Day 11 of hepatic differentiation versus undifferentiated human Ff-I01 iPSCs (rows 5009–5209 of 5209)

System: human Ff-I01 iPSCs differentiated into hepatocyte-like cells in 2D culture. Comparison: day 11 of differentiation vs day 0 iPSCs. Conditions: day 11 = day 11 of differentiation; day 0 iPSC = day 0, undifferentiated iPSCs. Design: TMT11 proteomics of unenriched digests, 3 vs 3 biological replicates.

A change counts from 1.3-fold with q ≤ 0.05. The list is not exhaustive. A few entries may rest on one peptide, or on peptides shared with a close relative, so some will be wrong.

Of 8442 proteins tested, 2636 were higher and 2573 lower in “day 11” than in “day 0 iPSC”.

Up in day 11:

| gene | accession | protein | fold | replicates agreeing |
| --- | --- | --- | --- | --- |
| LZTS3 | O60299 | Leucine zipper putative tumor suppressor 3 | 1.4-fold | 3/3 |
| MFN2 | O95140 | Mitofusin-2 | 1.4-fold | 3/3 |
| ARHGEF16 | Q5VV41 | Rho guanine nucleotide exchange factor 16 | 1.4-fold | 3/3 |
| SCAMP1 | O15126 | Secretory carrier-associated membrane protein 1 | 1.4-fold | 3/3 |
| ATP2C1 | P98194 | Calcium-transporting ATPase type 2C member 1 | 1.4-fold | 3/3 |
| CNTROB | Q8N137 | Centrobin | 1.4-fold | 3/3 |
| MRPL48 | F5H702 | 39S ribosomal protein L48, mitochondrial | 1.4-fold | 3/3 |
| TOMM5 | Q8N4H5 | Mitochondrial import receptor subunit TOM5 homolog | 1.4-fold | 3/3 |
| CPPED1 | Q9BRF8 | Serine/threonine-protein phosphatase CPPED1 | 1.4-fold | 3/3 |
| PHF3 | Q92576 | PHD finger protein 3 | 1.4-fold | 3/3 |
| SHTN1 | A0MZ66 | Shootin-1 | 1.4-fold | 3/3 |
| ARFGAP1 | Q8N6T3 | ADP-ribosylation factor GTPase-activating protein 1 | 1.4-fold | 3/3 |
| CLTB | P09497 | Clathrin light chain B | 1.4-fold | 3/3 |
| NOL8 | Q76FK4 | Nucleolar protein 8 | 1.4-fold | 3/3 |
| NUMB | P49757 | Protein numb homolog | 1.4-fold | 3/3 |
| SEPHS2 | J3KR58 | Selenide, water dikinase 2 | 1.4-fold | 3/3 |
| ANXA6 | P08133 | Annexin A6 | 1.4-fold | 3/3 |
| RPL36AL | Q969Q0 | Ribosomal protein eL42-like | 1.4-fold | 3/3 |
| TOR1B | O14657 | Torsin-1B | 1.4-fold | 3/3 |
| CDC42 | P60953 | Cell division control protein 42 homolog | 1.4-fold | 3/3 |
| ME2 | P23368 | NAD-dependent malic enzyme, mitochondrial | 1.4-fold | 3/3 |
| GOLGA1 | Q92805 | Golgin subfamily A member 1 | 1.4-fold | 3/3 |
| NOP9 | Q86U38 | Nucleolar protein 9 | 1.4-fold | 3/3 |
| GCC1 | Q96CN9 | GRIP and coiled-coil domain-containing protein 1 | 1.4-fold | 3/3 |
| FAM91A1 | Q658Y4 | Protein FAM91A1 | 1.4-fold | 3/3 |
| HNRNPC | P07910 | Heterogeneous nuclear ribonucleoproteins C1/C2 | 1.4-fold | 3/3 |
| FAM234A | Q9H0X4 | Protein FAM234A | 1.4-fold | 3/3 |
| TRIP12 | Q14669 | E3 ubiquitin-protein ligase TRIP12 | 1.4-fold | 3/3 |
| NOP2 | P46087 | 28S rRNA (cytosine(4447)-C(5))-methyltransferase | 1.4-fold | 3/3 |
| TUT4 | Q5TAX3 | Terminal uridylyltransferase 4 | 1.4-fold | 3/3 |
| KHDRBS1 | Q07666 | KH domain-containing, RNA-binding, signal transduction-associated protein 1 | 1.4-fold | 3/3 |
| LMNB2 | J9JID7 | Lamin-B2 | 1.4-fold | 3/3 |
| CCDC71 | Q8IV32 | Coiled-coil domain-containing protein 71 | 1.4-fold | 3/3 |
| RBM22 | Q9NW64 | Pre-mRNA-splicing factor RBM22 | 1.4-fold | 3/3 |
| MRPL23 | Q16540 | Large ribosomal subunit protein uL23m | 1.4-fold | 3/3 |
| POGZ | Q7Z3K3 | Pogo transposable element with ZNF domain | 1.4-fold | 3/3 |
| MRPS31 | Q92665 | Small ribosomal subunit protein mS31 | 1.4-fold | 3/3 |
| MTX3 | Q5HYI7 | Metaxin-3 | 1.4-fold | 3/3 |
| SIRT3 | Q9NTG7 | NAD-dependent protein deacetylase sirtuin-3, mitochondrial | 1.4-fold | 3/3 |
| INTS6 | Q9UL03 | Integrator complex subunit 6 | 1.4-fold | 3/3 |
| AP2A1 | O95782 | AP-2 complex subunit alpha-1 | 1.4-fold | 3/3 |
| IDH2 | P48735 | Isocitrate dehydrogenase [NADP], mitochondrial | 1.4-fold | 3/3 |
| ITPR3 | Q14573 | Inositol 1,4,5-trisphosphate-gated calcium channel ITPR3 | 1.4-fold | 3/3 |
| SRSF3 | P84103 | Serine/arginine-rich splicing factor 3 | 1.4-fold | 3/3 |
| VPS37B | Q9H9H4 | Vacuolar protein sorting-associated protein 37B | 1.4-fold | 3/3 |
| MRPS25 | P82663 | Small ribosomal subunit protein mS25 | 1.4-fold | 3/3 |
| IMMT | Q16891 | MICOS complex subunit MIC60 | 1.4-fold | 3/3 |
| GUSB | P08236 | Beta-glucuronidase | 1.4-fold | 3/3 |
| WDR46 | O15213 | WD repeat-containing protein 46 | 1.4-fold | 3/3 |
| BAP1 | Q92560 | Ubiquitin carboxyl-terminal hydrolase BAP1 | 1.4-fold | 3/3 |
| RECQL5 | O94762 | ATP-dependent DNA helicase Q5 | 1.4-fold | 3/3 |
| ITPR2 | Q14571 | Inositol 1,4,5-trisphosphate-gated calcium channel ITPR2 | 1.4-fold | 3/3 |
| SEC23A | F5H365 | Protein transport protein Sec23A | 1.4-fold | 3/3 |
| OSBPL8 | Q9BZF1 | Oxysterol-binding protein-related protein 8 | 1.4-fold | 3/3 |
| AP2M1 | Q96CW1 | AP-2 complex subunit mu | 1.4-fold | 3/3 |
| DNAJC19 | Q96DA6 | Mitochondrial import inner membrane translocase subunit TIM14 | 1.4-fold | 3/3 |
| CDKAL1 | Q5VV42 | Threonylcarbamoyladenosine tRNA methylthiotransferase | 1.4-fold | 3/3 |
| CSNK1A1 | P48729 | Casein kinase I isoform alpha | 1.4-fold | 3/3 |
| COG4 | J3KNI1 | Conserved oligomeric Golgi complex subunit 4 | 1.4-fold | 3/3 |
| GFM2 | Q969S9 | Ribosome-releasing factor 2, mitochondrial | 1.4-fold | 3/3 |
| MFHAS1 | Q9Y4C4 | Malignant fibrous histiocytoma-amplified sequence 1 | 1.4-fold | 3/3 |
| UQCRC1 | P31930 | Cytochrome b-c1 complex subunit 1, mitochondrial | 1.4-fold | 3/3 |
| TEFM | Q96QE5 | Transcription elongation factor, mitochondrial | 1.4-fold | 3/3 |
| TTC19 | Q6DKK2 | Tetratricopeptide repeat protein 19, mitochondrial | 1.4-fold | 3/3 |
| SMIM12 | Q96EX1 | Small integral membrane protein 12 | 1.3-fold | 3/3 |
| GALM | Q96C23 | Galactose mutarotase | 1.3-fold | 3/3 |
| SNAP23 | O00161 | Synaptosomal-associated protein 23 | 1.3-fold | 3/3 |
| ACBD5 | Q5T8D3 | Acyl-CoA-binding domain-containing protein 5 | 1.3-fold | 3/3 |
| KLC4 | Q9NSK0 | Kinesin light chain 4 | 1.3-fold | 3/3 |
| PYCR1 | P32322 | Pyrroline-5-carboxylate reductase 1, mitochondrial | 1.3-fold | 3/3 |
| SEC24A | O95486 | Protein transport protein Sec24A | 1.3-fold | 3/3 |
| WDR37 | Q9Y2I8 | WD repeat-containing protein 37 | 1.3-fold | 3/3 |
| RAVER1 | E9PAU2 |  | 1.3-fold | 3/3 |
| MRPS15 | P82914 | Small ribosomal subunit protein uS15m | 1.3-fold | 3/3 |
| MRPL52 | Q86TS9 | Large ribosomal subunit protein mL52 | 1.3-fold | 3/3 |
| PDS5A | Q29RF7 | Sister chromatid cohesion protein PDS5 homolog A | 1.3-fold | 3/3 |
| COMMD5 | Q9GZQ3 | COMM domain-containing protein 5 | 1.3-fold | 3/3 |
| MIX23 | Q4VC31 | Protein MIX23 | 1.3-fold | 3/3 |
| AKAP9 | Q99996 | A-kinase anchor protein 9 | 1.3-fold | 3/3 |
| ZFP91 | Q96JP5 | E3 ubiquitin-protein ligase ZFP91 | 1.3-fold | 3/3 |
| TARDBP | Q13148 | TAR DNA-binding protein 43 | 1.3-fold | 3/3 |
| NDUFA7 | O95182 | NADH dehydrogenase [ubiquinone] 1 alpha subcomplex subunit 7 | 1.3-fold | 3/3 |
| CARS2 | Q9HA77 | Probable cysteine--tRNA ligase, mitochondrial | 1.3-fold | 3/3 |
| PPFIA1 | Q13136 | Liprin-alpha-1 | 1.3-fold | 3/3 |
| SUPV3L1 | Q8IYB8 | ATP-dependent RNA helicase SUPV3L1, mitochondrial | 1.3-fold | 3/3 |
| MICAL2 | O94851 | [F-actin]-monooxygenase MICAL2 | 1.3-fold | 3/3 |
| AK2 | F8W1A4 | Adenylate kinase 2, mitochondrial | 1.3-fold | 3/3 |
| BCLAF1 | Q9NYF8 | Bcl-2-associated transcription factor 1 | 1.3-fold | 3/3 |
| IRF2BP2 | Q7Z5L9 | Interferon regulatory factor 2-binding protein 2 | 1.3-fold | 3/3 |
| ATP5F1C | P36542 | ATP synthase F(1) complex subunit gamma, mitochondrial | 1.3-fold | 3/3 |
| ZCCHC17 | Q9NP64 | Zinc finger CCHC domain-containing protein 17 | 1.3-fold | 3/3 |
| MYEF2 | Q9P2K5 | Myelin expression factor 2 | 1.3-fold | 3/3 |
| EPPK1 | P58107 | Epiplakin | 1.3-fold | 3/3 |
| DGLUCY | Q7Z3D6 | D-glutamate cyclase, mitochondrial | 1.3-fold | 3/3 |
| DYNLL1 | P63167 | Dynein light chain 1, cytoplasmic | 1.3-fold | 3/3 |
| RBBP6 | Q7Z6E9 | E3 ubiquitin-protein ligase RBBP6 | 1.3-fold | 3/3 |
| PTBP3 | O95758 | Polypyrimidine tract-binding protein 3 | 1.3-fold | 3/3 |
| ZKSCAN8 | Q15776 | Zinc finger protein with KRAB and SCAN domains 8 | 1.3-fold | 3/3 |
| NDUFB5 | H0Y886 | NADH dehydrogenase [ubiquinone] 1 beta subcomplex subunit 5, mitochondrial | 1.3-fold | 3/3 |
| SLC12A2 | P55011 | Solute carrier family 12 member 2 | 1.3-fold | 3/3 |
| HDAC6 | B4DZH6 | Histone deacetylase 6 | 1.3-fold | 3/3 |
| AKAP13 | Q12802 | A-kinase anchor protein 13 | 1.3-fold | 3/3 |
| BCL2L2 | Q92843 | Bcl-2-like protein 2 | 1.3-fold | 3/3 |
| HNRNPA3 | P51991 | Heterogeneous nuclear ribonucleoprotein A3 | 1.3-fold | 3/3 |
| DHDDS | Q86SQ9 | Dehydrodolichyl diphosphate synthase complex subunit DHDDS | 1.3-fold | 3/3 |
| ZC3H11A | O75152 | Zinc finger CCCH domain-containing protein 11A | 1.3-fold | 3/3 |
| ZNF292 | J3KNV1 | Zinc finger protein 292 | 1.3-fold | 3/3 |
| TADA1 | Q96BN2 | Transcriptional adapter 1 | 1.3-fold | 3/3 |
| COG6 | Q9Y2V7 | Conserved oligomeric Golgi complex subunit 6 | 1.3-fold | 3/3 |
| SAMM50 | Q9Y512 | Sorting and assembly machinery component 50 homolog | 1.3-fold | 3/3 |
| SPG21 | H3BRR0 | Maspardin | 1.3-fold | 3/3 |
| GNAI2 | P04899 | Guanine nucleotide-binding protein G(i) subunit alpha-2 | 1.3-fold | 3/3 |
| MRPS16 | Q9Y3D3 | Small ribosomal subunit protein bS16m | 1.3-fold | 3/3 |
| RAB6A | P20340 | Ras-related protein Rab-6A | 1.3-fold | 3/3 |
| GATA4 | P43694 | Transcription factor GATA-4 | 1.3-fold | 3/3 |
| PDCD11 | Q14690 | Protein RRP5 homolog | 1.3-fold | 3/3 |
| RMDN1 | Q96DB5 | Regulator of microtubule dynamics protein 1 | 1.3-fold | 3/3 |
| NSD3 | Q9BZ95 | Histone-lysine N-methyltransferase NSD3 | 1.3-fold | 3/3 |
| MRPS7 | J3QLS3 | 28S ribosomal protein S7, mitochondrial | 1.3-fold | 3/3 |
| APAF1 | O14727 | Apoptotic protease-activating factor 1 | 1.3-fold | 3/3 |
| CBR4 | Q8N4T8 | 3-oxoacyl-[acyl-carrier-protein] reductase | 1.3-fold | 3/3 |
| PHB2 | Q99623 | Prohibitin-2 | 1.3-fold | 3/3 |
| STAM | Q92783 | Signal transducing adapter molecule 1 | 1.3-fold | 3/3 |
| SCFD1 | Q8WVM8 | Sec1 family domain-containing protein 1 | 1.3-fold | 3/3 |
| INPP5A | Q5T1B5 | Type I inositol 1,4,5-trisphosphate 5-phosphatase | 1.3-fold | 3/3 |
| VWA8 | E2QRD0 | von Willebrand factor A domain-containing protein 8 | 1.3-fold | 3/3 |
| TXNRD2 | F5H1L4 | Thioredoxin reductase 2, mitochondrial | 1.3-fold | 3/3 |
| SDAD1 | E7EW05 | Protein SDA1 homolog | 1.3-fold | 3/3 |
| ATP6V1E1 | P36543 | V-type proton ATPase subunit E 1 | 1.3-fold | 3/3 |
| POLG | P54098 | DNA polymerase subunit gamma-1 | 1.3-fold | 3/3 |
| NDUFS4 | O43181 | NADH dehydrogenase [ubiquinone] iron-sulfur protein 4, mitochondrial | 1.3-fold | 3/3 |
| INTS7 | Q9NVH2 | Integrator complex subunit 7 | 1.3-fold | 3/3 |

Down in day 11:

| gene | protein id | protein name | fold | replicates agreeing |
| --- | --- | --- | --- | --- |
| AP1G1 | B3KXW5 | AP-1 complex subunit gamma-1 | 1.3-fold | 3/3 |
| MDC1 | Q14676 | Mediator of DNA damage checkpoint protein 1 | 1.3-fold | 3/3 |
| BUD23 | O43709 | 18S rRNA (guanine-N(7))-methyltransferase | 1.3-fold | 3/3 |
| MAP4K3 | Q8IVH8 | Mitogen-activated protein kinase kinase kinase kinase 3 | 1.3-fold | 3/3 |
| ROCK1 | Q13464 | Rho-associated protein kinase 1 | 1.3-fold | 3/3 |
| PJA2 | O43164 | E3 ubiquitin-protein ligase Praja-2 | 1.3-fold | 3/3 |
| AIMP1 | Q12904 | Aminoacyl tRNA synthase complex-interacting multifunctional protein 1 | 1.3-fold | 3/3 |
| TMA16 | H0Y9X1 | Translation machinery-associated protein 16 | 1.3-fold | 3/3 |
| USP3 | H0YLB7 | Ubiquitin carboxyl-terminal hydrolase | 1.3-fold | 3/3 |
| NRBP1 | Q9UHY1 | Nuclear receptor-binding protein | 1.3-fold | 3/3 |
| API5 | Q9BZZ5 | Apoptosis inhibitor 5 | 1.3-fold | 3/3 |
| RPL32 | D3YTB1 | 60S ribosomal protein L32 | 1.3-fold | 3/3 |
| NANS | Q9NR45 | N-acetylneuraminate-9-phosphate synthase | 1.3-fold | 3/3 |
| SMARCD2 | J3KMX2 | SWI/SNF-related matrix-associated actin-dependent regulator of chromatin subfamily D member 2 | 1.3-fold | 3/3 |
| NAPA | P54920 | Alpha-soluble NSF attachment protein | 1.3-fold | 3/3 |
| MTMR6 | Q9Y217 | Phosphatidylinositol-3,5-bisphosphate 3-phosphatase MTMR6 | 1.3-fold | 3/3 |
| ZW10 | O43264 | Centromere/kinetochore protein zw10 homolog | 1.3-fold | 3/3 |
| CCDC88C | Q9P219 | Protein Daple | 1.3-fold | 3/3 |
| TRAPPC3 | O43617 | Trafficking protein particle complex subunit 3 | 1.3-fold | 3/3 |
| FAM175A | D6REL5 | BRCA1-A complex subunit Abraxas | 1.3-fold | 3/3 |
| RPL22 | P35268 | Large ribosomal subunit protein eL22 | 1.3-fold | 3/3 |
| HSPA9 | P38646 | Stress-70 protein, mitochondrial | 1.3-fold | 3/3 |
| RAD23B | P54727 | UV excision repair protein RAD23 homolog B | 1.3-fold | 3/3 |
| CEP112 | J3QQV3 | Centrosomal protein of 112 kDa | 1.3-fold | 3/3 |
| TUBGCP2 | Q9BSJ2 | Gamma-tubulin complex component 2 | 1.3-fold | 3/3 |
| DDX1 | Q92499 | ATP-dependent RNA helicase DDX1 | 1.3-fold | 3/3 |
| LRBA | F5H1X8 | Lipopolysaccharide-responsive and beige-like anchor protein | 1.3-fold | 3/3 |
| SQSTM1 | Q13501 | Sequestosome-1 | 1.3-fold | 3/3 |
| VPS4A | Q9UN37 | Vacuolar protein sorting-associated protein 4A | 1.3-fold | 3/3 |
| SUPT5H | O00267 | Transcription elongation factor SPT5 | 1.3-fold | 3/3 |
| PSMD12 | O00232 | 26S proteasome non-ATPase regulatory subunit 12 | 1.3-fold | 3/3 |
| DYNLRB1 | Q9NP97 | Dynein light chain roadblock-type 1 | 1.3-fold | 3/3 |
| HDAC2 | J3KPW7 | Histone deacetylase 2 | 1.3-fold | 3/3 |
| RPL35 | P42766 | Large ribosomal subunit protein uL29 | 1.3-fold | 3/3 |
| PRDX6 | P30041 | Peroxiredoxin-6 | 1.3-fold | 3/3 |
| RTCB | Q9Y3I0 | RNA-splicing ligase RtcB homolog | 1.3-fold | 3/3 |
| TASOR | Q9UK61 | Protein TASOR | 1.3-fold | 3/3 |
| RYBP | Q8N488 | RING1 and YY1-binding protein | 1.3-fold | 3/3 |
| PPIH | O43447 | Peptidyl-prolyl cis-trans isomerase H | 1.3-fold | 3/3 |
| PSMC6 | P62333 | 26S proteasome regulatory subunit 10B | 1.3-fold | 3/3 |
| EHBP1 | Q8NDI1 | EH domain-binding protein 1 | 1.3-fold | 3/3 |
| EIF1AY | O14602 | Eukaryotic translation initiation factor 1A, Y-chromosomal | 1.3-fold | 3/3 |
| RPS3A | P61247 | Small ribosomal subunit protein eS1 | 1.3-fold | 3/3 |
| WDR45B | Q5MNZ6 | WD repeat domain phosphoinositide-interacting protein 3 | 1.3-fold | 3/3 |
| ARHGEF1 | M0QZR4 | Rho guanine nucleotide exchange factor 1 | 1.3-fold | 3/3 |
| CALM2 | H0Y7A7 | Calmodulin | 1.3-fold | 3/3 |
| ZC3H15 | Q8WU90 | Zinc finger CCCH domain-containing protein 15 | 1.3-fold | 3/3 |
| SEH1L | Q96EE3 | Nucleoporin SEH1 | 1.3-fold | 3/3 |
| RBP1 | P09455 | Retinol-binding protein 1 | 1.3-fold | 3/3 |
| THAP11 | Q96EK4 | THAP domain-containing protein 11 | 1.3-fold | 3/3 |
| ARMC8 | A8MTG8 | Armadillo repeat-containing protein 8 | 1.3-fold | 3/3 |
| SNRPA | P09012 | U1 small nuclear ribonucleoprotein A | 1.3-fold | 3/3 |
| UBL5 | Q9BZL1 | Ubiquitin-like protein 5 | 1.3-fold | 3/3 |
| SNX6 | Q9UNH7 | Sorting nexin-6 | 1.3-fold | 3/3 |
| GTF2F1 | P35269 | General transcription factor IIF subunit 1 | 1.3-fold | 3/3 |
| BOD1L1 | Q8NFC6 | Biorientation of chromosomes in cell division protein 1-like 1 | 1.3-fold | 3/3 |
| RANBP2 | P49792 | E3 SUMO-protein ligase RanBP2 | 1.3-fold | 3/3 |
| IDH1 | O75874 | Isocitrate dehydrogenase [NADP] cytoplasmic | 1.3-fold | 3/3 |
| NECTIN1 | Q15223 | Nectin-1 | 1.3-fold | 3/3 |
| ANKS1A | Q92625 | Ankyrin repeat and SAM domain-containing protein 1A | 1.3-fold | 3/3 |
| LSM5 | Q9Y4Y9 | U6 snRNA-associated Sm-like protein LSm5 | 1.3-fold | 3/3 |
| GATAD2B | Q8WXI9 | Transcriptional repressor p66-beta | 1.3-fold | 3/3 |
| BAG6 | B0UX83 | Large proline-rich protein BAG6 | 1.3-fold | 3/3 |
| EIF2B3 | Q9NR50 | Translation initiation factor eIF2B subunit gamma | 1.3-fold | 3/3 |
| ISCA2 | Q86U28 | Iron-sulfur cluster assembly 2 homolog, mitochondrial | 1.3-fold | 3/3 |
| LTN1 | O94822 | E3 ubiquitin-protein ligase listerin | 1.3-fold | 3/3 |
| CKAP5 | Q14008 | Cytoskeleton-associated protein 5 | 1.3-fold | 3/3 |
| GID8 | Q9NWU2 | Glucose-induced degradation protein 8 homolog | 1.3-fold | 3/3 |
| LSM7 | Q9UK45 | U6 snRNA-associated Sm-like protein LSm7 | 1.3-fold | 3/3 |